Title: RIC8B – Synembryn, Gallus gallus

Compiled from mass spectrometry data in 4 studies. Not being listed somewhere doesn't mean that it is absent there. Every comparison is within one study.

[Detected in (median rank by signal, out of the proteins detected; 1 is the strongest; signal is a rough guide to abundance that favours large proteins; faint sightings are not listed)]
- chondrogenic micromass culture | rank 3200 of 5900 (1 study)
- brain | rank 3600 of 6300 (1 study)
- DT40 cells | rank 3400 of 5100 (2 studies, 2800 to 4000)